Bacteroides thetaiotaomicron BT_3823 (Putative bacterioferritin-related protein)

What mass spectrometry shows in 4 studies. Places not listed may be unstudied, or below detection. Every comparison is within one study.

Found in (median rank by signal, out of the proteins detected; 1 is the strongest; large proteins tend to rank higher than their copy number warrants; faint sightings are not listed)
• cultured cells (Bacteroides thetaiotaomicron with Agathobacter rectalis): #10 of 2000 (1 study)
• cultured cells: #71 of 1900 (4 studies, 18 to 180)

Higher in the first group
• Bacteroides thetaiotaomicron grown anaerobically in mGAM medium; co-culture with Agathobacter rectalis vs mono-culture: 1.6x (n=4)
• whole cells of Bacteroides thetaiotaomicron VPI-5482; BT1221 (G6PDH) deletion vs wild type: 19x (n=6)
• whole cells of Bacteroides thetaiotaomicron VPI-5482; rokA (glucokinase) deletion vs wild type: 14x (n=5)
• whole cells of Bacteroides thetaiotaomicron VPI-5482; rokA deletion in ppGpp0 background vs ppGpp0 alone: 4.7x (n=6)

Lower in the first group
• Bacteroides thetaiotaomicron VPI-5482 cultures in minimal medium; egg-white protein vs glucose as sole carbon source: 1.9x (n=3)
• Bacteroides thetaiotaomicron VPI-5482 cultures in minimal medium; mucin vs glucose as sole carbon source: 1.9x (n=3)
• Bacteroides thetaiotaomicron VPI-5482 cultures in minimal medium; soy protein vs glucose as sole carbon source: 1.9x (n=3)
• whole cells of Bacteroides thetaiotaomicron VPI-5482; ppGpp0 in rokA deletion vs rokA deletion alone: 2.1x (n=5)